Title: Proteome of whole sperm from the reef-building coral Acropora digitifera (rows 1–272 of 2453)

Whole sperm were collected from the reef-building coral Acropora digitifera, a broadcast-spawning scleractinian, and their proteins were identified by label-free LC-MS/MS. Proteins were matched against the species' predicted protein set, so many entries carry automated names ending in "-like" or are uncharacterized.

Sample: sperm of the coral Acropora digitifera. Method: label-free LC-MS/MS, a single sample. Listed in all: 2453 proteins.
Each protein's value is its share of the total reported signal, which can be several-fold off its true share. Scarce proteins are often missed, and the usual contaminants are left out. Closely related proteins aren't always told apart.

XP_015773207.1 (plastin-3-like): 4.8%; XP_015747467.1 (tubulin beta-4B chain isoform X5): 3.1%; XP_015747460.1 (tubulin beta-4B chain isoform X4): 3.1%; XP_015747453.1 (tubulin beta-4B chain isoform X3): 3.1%; XP_015747447.1 (tubulin beta-4B chain isoform X2): 3.1%; XP_015747441.1 (tubulin beta-4B chain isoform X1): 3.1%; XP_015753792.1 (actin-3): 3.1%; XP_015770236.1 (histone H2B, gonadal-like): 2.8%; XP_015747530.1 (histone H2B-like): 2.8%; XP_015747488.1 (histone H2B, gonadal-like): 2.8%; XP_015763561.1 (uncharacterized protein LOC107342573): 2.4%; QFQ33541.1 (receptor guanylate cyclase 1): 2.1%; XP_015763574.1 (uncharacterized protein LOC107342585): 2.1%; XP_015752750.1 (creatine kinase M-type-like, partial): 1.9%; XP_015777888.1 (serine/arginine-rich splicing factor 4-like): 1.2%; XP_015760088.1 (serine/arginine-rich splicing factor 4-like): 1.2%; XP_015776808.1 (histone H1-delta-like): 1.2%; XP_015775474.1 (histone H1-delta-like): 1.2%; XP_015754960.1 (coronin-6-like): 1%; XP_015761030.1 (ADP,ATP carrier protein-like): 0.98%; XP_015760991.1 (creatine kinase, flagellar-like): 0.87%; XP_015779047.1 (unconventional myosin-Id-like): 0.68%; XP_015764694.1 (LOW QUALITY PROTEIN: actin-related protein 2-like): 0.66%; XP_015757049.1 (tubulin beta chain-like): 0.65%; XP_015758229.1 (serine/threonine-protein kinase Nek7-like): 0.65%; XP_015747572.1 (uncharacterized protein LOC107327342 isoform X1): 0.64%; XP_015747573.1 (uncharacterized protein LOC107327342 isoform X2): 0.64%; XP_015774941.1 (ATP synthase subunit beta, mitochondrial-like): 0.63%.
XP_015756499.1 (citrate synthase, mitochondrial-like, partial): 0.62%; XP_015776821.1 (creatine kinase B-type-like isoform X1): 0.6%; XP_015749668.1 (aconitate hydratase, mitochondrial-like): 0.6%; XP_015774909.1 (cofilin-like isoform X2): 0.55%; XP_015774900.1 (cofilin-like isoform X1): 0.55%; XP_015769294.1 (late histone H2B.L4-like): 0.54%; XP_015778671.1 (LOW QUALITY PROTEIN: phosphate carrier protein, mitochondrial-like): 0.54%; XP_015765785.1 (ATP synthase subunit alpha, mitochondrial-like): 0.54%; XP_015776505.1 (uncharacterized protein LOC107354539): 0.53%; XP_015771761.1 (LOW QUALITY PROTEIN: dynein beta chain, ciliary-like): 0.51%; XP_015764105.1 (very long-chain specific acyl-CoA dehydrogenase, mitochondrial-like, partial): 0.46%; XP_015773084.1 (tubulin alpha-3 chain, partial): 0.46%; XP_015763556.1 (uncharacterized protein LOC107342571): 0.45%; XP_015765786.1 (ATP synthase subunit alpha, mitochondrial-like): 0.44%; XP_015756591.1 (LOW QUALITY PROTEIN: dynein heavy chain 8, axonemal-like): 0.42%; XP_015777745.1 (agrin-like): 0.42%; XP_015769713.1 (actin-related protein 2/3 complex subunit 4): 0.41%; XP_015779582.1 (voltage-dependent anion-selective channel protein 2-like): 0.39%; XP_015754209.1 (F-actin-capping protein subunit beta-like): 0.39%; XP_015753214.1 (actin-related protein 2/3 complex subunit 5-like): 0.35%; XP_015763335.1 (outer dense fiber protein 3-like): 0.34%; XP_015753982.1 (probable sodium/potassium-transporting ATPase subunit beta-3): 0.33%; XP_015762229.1 (malate dehydrogenase, mitochondrial-like): 0.33%; XP_015752126.1 (unconventional myosin-Ib-like, partial): 0.33%; XP_015780270.1 (LOW QUALITY PROTEIN: probable actin-related protein 2/3 complex subunit 2): 0.32%; XP_015754384.1 (LOW QUALITY PROTEIN: trifunctional enzyme subunit alpha, mitochondrial-like): 0.31%; XP_015757851.1 (inosine triphosphate pyrophosphatase-like): 0.3%; XP_015767578.1 (piwi-like protein 1): 0.3%.
XP_015757125.1 (actin-related protein 3-like): 0.29%; XP_015762624.1 (myosin-7-like): 0.28%; XP_015767872.1 (agrin-like): 0.28%; XP_015756979.1 (ATP synthase subunit d, mitochondrial-like): 0.28%; XP_015755383.1 (ATP synthase F(0) complex subunit B1, mitochondrial-like): 0.28%; XP_015774634.1 (ATP synthase subunit gamma, mitochondrial-like): 0.28%; XP_015768468.1 (actin-related protein 2/3 complex subunit 1A-like): 0.27%; XP_015759104.1 (WD repeat-containing protein 1-A-like): 0.27%; XP_015778506.1 (cytochrome b-c1 complex subunit 2, mitochondrial-like): 0.27%; XP_015769070.1 (unconventional myosin-If-like): 0.26%; XP_015763410.1 (uncharacterized protein LOC107342423 isoform X1): 0.26%; XP_015777336.1 (uncharacterized protein LOC107355308): 0.25%; XP_015756549.1 (trifunctional enzyme subunit beta, mitochondrial-like): 0.25%; XP_015763397.1 (histone H1.0-like): 0.25%; XP_015761096.1 (succinyl-CoA ligase): 0.24%; XP_015748626.1 (succinyl-CoA ligase): 0.24%; XP_015765884.1 (parkin coregulated gene protein homolog): 0.23%; XP_015764547.1 (tektin-1-like): 0.22%; XP_015747578.1 (uncharacterized protein LOC107327345 isoform X2): 0.22%; XP_015747577.1 (uncharacterized protein LOC107327345 isoform X1): 0.22%; XP_015761958.1 (radial spoke head protein 9 homolog): 0.22%; XP_015780734.1 (vicilin-like seed storage protein At2g18540): 0.22%; XP_015780339.1 (adenylyl cyclase-associated protein 2-like): 0.22%; XP_015780659.1 (EF-hand domain-containing protein 1-like): 0.21%; XP_015748628.1 (ATP synthase subunit O, mitochondrial-like): 0.21%; XP_015762907.1 (VWFA and cache domain-containing protein 1-like): 0.21%; XP_015773100.1 (cytochrome c oxidase subunit NDUFA4-like, partial): 0.21%; XP_015770097.1 (33 kDa inner dynein arm light chain, axonemal-like): 0.2%.
XP_015778078.1 (LOW QUALITY PROTEIN: 2-oxoglutarate dehydrogenase, mitochondrial-like): 0.2%; XP_015758750.1 (LOW QUALITY PROTEIN: dynein heavy chain 2, axonemal-like): 0.19%; XP_015773623.1 (ADP,ATP carrier protein 3, mitochondrial-like): 0.19%; XP_015773624.1 (ADP,ATP carrier protein 3, mitochondrial-like): 0.19%; XP_015766354.1 (probable isocitrate dehydrogenase): 0.18%; XP_015756391.1 (coactosin-like protein): 0.18%; XP_015762982.1 (cAMP-dependent protein kinase type II regulatory subunit-like): 0.18%; XP_015755001.1 (actin-related protein 2/3 complex subunit 3-like isoform X2): 0.17%; XP_015780491.1 (serine/threonine-protein phosphatase 2A 65 kDa regulatory subunit A alpha isoform-like): 0.17%; XP_015754211.1 (succinate dehydrogenase [ubiquinone] iron-sulfur subunit, mitochondrial-like): 0.17%; YP_008815473.1 (cytochrome c oxidase subunit II (mitochondrion)): 0.17%; AGY60868.1 (cytochrome c oxidase subunit II (mitochondrion)): 0.17%; XP_015750174.1 (ATP synthase subunit alpha, mitochondrial): 0.16%; XP_015761214.1 (dynein heavy chain 1, axonemal-like, partial): 0.16%; XP_015752737.1 (LOW QUALITY PROTEIN: dynein heavy chain 7, axonemal-like): 0.16%; XP_015758699.1 (dynein heavy chain 10, axonemal-like): 0.16%; XP_015752501.1 (dynein heavy chain 12, axonemal-like): 0.15%; XP_015750483.1 (LOW QUALITY PROTEIN: NADH dehydrogenase [ubiquinone] iron-sulfur protein 2, mitochondrial-like): 0.15%; XP_015776794.1 (outer dense fiber protein 3-like): 0.15%; XP_015754139.1 (3-ketoacyl-CoA thiolase, mitochondrial-like): 0.15%; XP_015769289.1 (isocitrate dehydrogenase): 0.15%; XP_015747471.1 (LOW QUALITY PROTEIN: tubulin alpha-8 chain-like): 0.14%; XP_015767261.1 (vesicle-associated membrane protein-associated protein B-like): 0.14%; XP_015770017.1 (dynein heavy chain 6, axonemal-like): 0.14%; XP_015747989.1 (electron transfer flavoprotein-ubiquinone oxidoreductase, mitochondrial-like): 0.14%; XP_015753411.1 (electron transfer flavoprotein subunit beta-like): 0.14%; XP_015768154.1 (protein FAM166B-like): 0.14%; XP_015764548.1 (LOW QUALITY PROTEIN: sodium/potassium-transporting ATPase subunit alpha-1-like): 0.14%.
XP_015760851.1 (kinesin-like protein KIF28P): 0.14%; XP_015767697.1 (NADPH-dependent aldehyde reductase ARI1-like isoform X1): 0.13%; XP_015760804.1 (cilia- and flagella-associated protein 52-like): 0.13%; XP_015770356.1 (LOW QUALITY PROTEIN: hydrocephalus-inducing protein homolog): 0.13%; XP_015777141.1 (protein NDRG1-like): 0.13%; XP_015774041.1 (cytochrome c oxidase subunit 4 isoform 2, mitochondrial-like): 0.12%; XP_015759585.1 (uncharacterized protein LOC107338846): 0.12%; XP_015774036.1 (golgin subfamily B member 1-like): 0.12%; XP_015754224.1 (nucleoside diphosphate kinase 7-like): 0.12%; XP_015774896.1 (LOW QUALITY PROTEIN: transitional endoplasmic reticulum ATPase-like): 0.12%; XP_015778344.1 (cilia- and flagella-associated protein 20): 0.12%; XP_015756546.1 (WAS/WASL-interacting protein family member 1-like): 0.12%; XP_015756547.1 (WAS/WASL-interacting protein family member 1-like): 0.12%; XP_015764834.1 (adenylate kinase 9-like): 0.11%; XP_015768964.1 (LOW QUALITY PROTEIN: dynein heavy chain 3, axonemal-like): 0.11%; XP_015751768.1 (NADH dehydrogenase [ubiquinone] iron-sulfur protein 3, mitochondrial-like): 0.11%; XP_015780224.1 (NADH dehydrogenase [ubiquinone] flavoprotein 2, mitochondrial-like): 0.11%; XP_015753216.1 (flotillin-1-like): 0.11%; XP_015774032.1 (2,4-dienoyl-CoA reductase, mitochondrial-like): 0.11%; XP_015776836.1 (outer dense fiber protein 2-like): 0.1%; XP_015755300.1 (dynein intermediate chain 3, ciliary-like): 0.1%; XP_015771973.1 (NADH dehydrogenase [ubiquinone] 1 alpha subcomplex subunit 12-like): 0.1%; XP_015760551.1 (uncharacterized protein LOC107339755): 0.1%; XP_015753404.1 (EF-hand domain-containing family member C2-like): 0.099%; XP_015771919.1 (glutamine-rich protein 2-like): 0.099%; XP_015763439.1 (uncharacterized protein LOC107342454): 0.098%; XP_015758851.1 (uncharacterized protein LOC107338130): 0.097%; XP_015780366.1 (leukocyte elastase inhibitor-like): 0.097%.
XP_015750921.1 (10 kDa heat shock protein, mitochondrial-like, partial): 0.095%; XP_015756548.1 (10 kDa heat shock protein, mitochondrial-like): 0.095%; XP_015757197.1 (carnitine O-palmitoyltransferase 1, liver isoform-like): 0.095%; XP_015759367.1 (prohibitin-like): 0.095%; XP_015766462.1 (uncharacterized protein LOC107345272 isoform X1): 0.095%; XP_015755889.1 (14-3-3-like protein): 0.093%; XP_015769202.1 (flotillin-2a-like): 0.093%; XP_015749140.1 (coiled-coil domain-containing protein 63-like): 0.091%; XP_015754187.1 (long-chain-fatty-acid--CoA ligase 4-like): 0.09%; XP_015778183.1 (twinfilin-1-like): 0.09%; XP_015773190.1 (dnaJ homolog subfamily B member 13-like): 0.089%; XP_015750666.1 (NADH-ubiquinone oxidoreductase 75 kDa subunit, mitochondrial-like, partial): 0.089%; XP_015760891.1 (ras-related protein Rab-11A-like): 0.088%; XP_015773252.1 (sperm-associated antigen 6-like): 0.088%; XP_015754584.1 (uncharacterized protein LOC107334177 isoform X1): 0.085%; XP_015752854.1 (glutamate dehydrogenase-like): 0.085%; XP_015776164.1 (prohibitin-2-like): 0.082%; XP_015767359.1 (mitochondrial carnitine/acylcarnitine carrier protein-like): 0.082%; XP_015762460.1 (tektin-1-like): 0.079%; XP_015771604.1 (uncharacterized protein LOC107349921): 0.078%; XP_015759263.1 (NADH dehydrogenase [ubiquinone] 1 alpha subcomplex subunit 13-like): 0.078%; XP_015747696.1 (hydroxysteroid dehydrogenase-like protein 2): 0.078%; XP_015756545.1 (60 kDa heat shock protein, mitochondrial-like): 0.077%; XP_015751220.1 (radial spoke head protein 4 homolog A-like): 0.077%; XP_015752485.1 (LOW QUALITY PROTEIN: polyubiquitin-C-like): 0.075%; XP_015766454.1 (ubiquitin-60S ribosomal protein L40): 0.075%; XP_015749156.1 (acyl-CoA-binding protein-like): 0.075%; XP_015760947.1 (mitochondrial-processing peptidase subunit beta-like): 0.075%.
XP_015780166.1 (cAMP-dependent protein kinase catalytic subunit alpha-like): 0.074%; XP_015760117.1 (protein PTHB1-like): 0.074%; XP_015753215.1 (cytochrome c-like, partial): 0.073%; XP_015749647.1 (protein Flattop homolog): 0.072%; XP_015778423.1 (uncharacterized protein LOC107356321): 0.072%; XP_015766184.1 (NADH dehydrogenase [ubiquinone] 1 alpha subcomplex subunit 5-like): 0.071%; XP_015769094.1 (uncharacterized protein LOC107347649): 0.071%; XP_015756590.1 (LOW QUALITY PROTEIN: dynein heavy chain 5, axonemal-like): 0.07%; XP_015758446.1 (cilia- and flagella-associated protein 43-like): 0.069%; XP_015759594.1 (acyl-coenzyme A oxidase, peroxisomal-like): 0.069%; XP_015755885.1 (14-3-3 protein beta/alpha-1-like isoform X1): 0.069%; XP_015752740.1 (thioredoxin domain-containing protein 3 homolog): 0.067%; XP_015762978.1 (serine/threonine-protein phosphatase 2A 55 kDa regulatory subunit B beta isoform-like isoform X2): 0.067%; XP_015762977.1 (serine/threonine-protein phosphatase 2A 55 kDa regulatory subunit B beta isoform-like isoform X1): 0.067%; XP_015777351.1 (spore wall protein 2-like): 0.066%; XP_015756700.1 (cytochrome b-c1 complex subunit 6, mitochondrial-like): 0.066%; XP_015756702.1 (cytochrome b-c1 complex subunit 6, mitochondrial-like): 0.066%; XP_015770525.1 (uncharacterized protein LOC107348947): 0.066%; XP_015762572.1 (EF-hand calcium-binding domain-containing protein 6-like): 0.066%; XP_015780141.1 (rab GDP dissociation inhibitor alpha-like): 0.066%; XP_015754172.1 (tenascin-like): 0.065%; XP_015775617.1 (coiled-coil domain-containing protein 151-like): 0.065%; XP_015759679.1 (radial spoke head 1 homolog): 0.063%; XP_015759118.1 (coiled-coil domain-containing protein 81-like): 0.062%; XP_015766526.1 (testicular haploid expressed gene protein-like): 0.062%; XP_015776030.1 (uncharacterized protein LOC107354119): 0.061%; XP_015776029.1 (uncharacterized protein LOC107354119): 0.061%; XP_015768662.1 (ropporin-1-like protein): 0.061%.
XP_015753566.1 (uncharacterized protein LOC107333293): 0.061%; XP_015775464.1 (ATP synthase subunit delta, mitochondrial-like): 0.061%; XP_015760986.1 (ras-like GTP-binding protein RHO): 0.061%; XP_015777119.1 (ATP synthase subunit e, mitochondrial-like, partial): 0.061%; XP_015762563.1 (actin, cytoplasmic-like): 0.06%; XP_015771465.1 (uncharacterized protein LOC107349791): 0.06%; XP_015755888.1 (14-3-3 protein 1-like): 0.06%; XP_015778072.1 (uncharacterized protein LOC107355967): 0.06%; XP_015749796.1 (dynein intermediate chain 2, ciliary-like): 0.059%; XP_015749432.1 (tetratricopeptide repeat protein 25-like): 0.058%; XP_015763851.1 (dynein light chain 1, axonemal-like isoform X1): 0.058%; XP_015772196.1 (androglobin-like): 0.058%; XP_015762914.1 (cGMP-specific 3',5'-cyclic phosphodiesterase-like): 0.057%; XP_015774695.1 (serine/threonine-protein phosphatase 2A catalytic subunit beta isoform): 0.057%; XP_015767288.1 (coiled-coil domain-containing protein 105-like): 0.057%; XP_015756256.1 (adenylate kinase 8-like): 0.056%; XP_015769612.1 (calcyphosin-like protein isoform X1): 0.056%; XP_015769628.1 (calcyphosin-like protein isoform X3): 0.056%; XP_015769620.1 (calcyphosin-like protein isoform X2): 0.056%; XP_015773602.1 (LOW QUALITY PROTEIN: isocitrate dehydrogenase): 0.055%; XP_015769157.1 (peroxiredoxin-2-like isoform X1): 0.055%; XP_015769163.1 (peroxiredoxin-like isoform X2): 0.055%; XP_015778869.1 (radial spoke head protein 4 homolog A-like): 0.055%; XP_015755899.1 (NADH dehydrogenase [ubiquinone] iron-sulfur protein 7, mitochondrial): 0.054%; XP_015778476.1 (enkurin-like): 0.054%; XP_015751543.1 (succinate dehydrogenase [ubiquinone] flavoprotein subunit B, mitochondrial-like): 0.054%; XP_015759972.1 (uncharacterized protein LOC107339225): 0.054%; XP_015751166.1 (uncharacterized protein LOC107331131 isoform X1): 0.054%.
XP_015761774.1 (14-3-3-like protein 1): 0.053%; XP_015762898.1 (uncharacterized protein LOC107341938): 0.053%; XP_015758795.1 (prickle-like protein 1): 0.053%; XP_015763557.1 (uncharacterized protein LOC107342572 isoform X1): 0.053%; XP_015763559.1 (uncharacterized protein LOC107342572 isoform X2): 0.053%; XP_015755408.1 (MICOS complex subunit MIC60-like): 0.053%; XP_015764963.1 (ras-related protein Rab-2): 0.052%; XP_015754855.1 (dynein light chain roadblock-type 2-like): 0.052%; XP_015773938.1 (multidrug resistance protein 1-like): 0.052%; XP_015756694.1 (coiled-coil domain-containing protein 39-like isoform X4): 0.051%; XP_015766921.1 (NADH dehydrogenase [ubiquinone] 1 beta subcomplex subunit 9-like): 0.051%; XP_015762864.1 (carnitine O-palmitoyltransferase 2, mitochondrial-like): 0.051%; XP_015766265.1 (protein dpy-30 homolog): 0.05%; XP_015752935.1 (apoptosis-inducing factor 1, mitochondrial-like): 0.05%; XP_015775371.1 (C-Myc-binding protein-like): 0.05%; XP_015759826.1 (peroxiredoxin-5, mitochondrial-like): 0.05%; XP_015759827.1 (peroxiredoxin-5, mitochondrial-like): 0.05%; XP_015753981.1 (heat shock cognate 71 kDa protein-like): 0.049%; XP_015770247.1 (LOW QUALITY PROTEIN: coronin-7-like): 0.049%; XP_015759890.1 (adhesion G protein-coupled receptor E1-like isoform X1): 0.049%; XP_015766634.1 (LOW QUALITY PROTEIN: radial spoke head 14 homolog): 0.049%; XP_015747922.1 (enoyl-CoA delta isomerase 2, mitochondrial-like): 0.049%; XP_015780894.1 (peptidyl-prolyl cis-trans isomerase 1-like): 0.049%; XP_015777385.1 (stabilizer of axonemal microtubules 2-like isoform X2): 0.048%; XP_015777377.1 (stabilizer of axonemal microtubules 2-like isoform X1): 0.048%; XP_015780411.1 (LOW QUALITY PROTEIN: dynein heavy chain 8, axonemal-like): 0.048%; XP_015778417.1 (uncharacterized protein LOC107356311): 0.048%; XP_015756664.1 (neurocalcin homolog isoform X2): 0.048%.
XP_015756670.1 (neurocalcin homolog isoform X2): 0.048%; XP_015756659.1 (neurocalcin homolog isoform X1): 0.048%; XP_015763570.1 (uncharacterized protein LOC107342583 isoform X1): 0.047%; XP_015761659.1 (short-chain specific acyl-CoA dehydrogenase, mitochondrial-like): 0.047%; XP_015754383.1 (LOW QUALITY PROTEIN: trifunctional enzyme subunit alpha, mitochondrial-like): 0.047%; XP_015758394.1 (latent-transforming growth factor beta-binding protein 4-like): 0.046%; XP_015758399.1 (latent-transforming growth factor beta-binding protein 4-like): 0.046%; XP_015752394.1 (aspartate aminotransferase, mitochondrial-like): 0.046%; XP_015778532.1 (uncharacterized protein LOC107356432 isoform X1): 0.046%; XP_015778533.1 (uncharacterized protein LOC107356432 isoform X2): 0.046%; XP_015753942.1 (cilia- and flagella-associated protein 44-like isoform X1): 0.045%; XP_015753950.1 (cilia- and flagella-associated protein 44-like isoform X2): 0.045%; XP_015777111.1 (agrin-like isoform X1): 0.045%; XP_015777118.1 (tomoregulin-2-like isoform X2): 0.045%; XP_015766659.1 (probable GPI-anchored adhesin-like protein PGA55): 0.044%; XP_015771002.1 (RIB43A-like with coiled-coils protein 2): 0.044%; XP_015772472.1 (spermatogenesis-associated protein 6-like): 0.044%; XP_015755959.1 (calcium-binding mitochondrial carrier protein Aralar2-like): 0.044%; XP_015757444.1 (malate synthase-like isoform X2): 0.044%; XP_015767320.1 (uncharacterized protein LOC107346067): 0.044%.

The most abundant proteins are tubulins, actin and actin regulators, gonadal-type histones and the energy-supply machinery of a swimming cell. This machinery includes flagellar and other creatine kinases, ADP/ATP carriers and mitochondrial ATP synthase and TCA-cycle enzymes, along with axonemal dynein heavy chains and an outer dense fiber-like protein. Several isoforms of the same gene share peptides and receive identical values, so their individual levels cannot be told apart.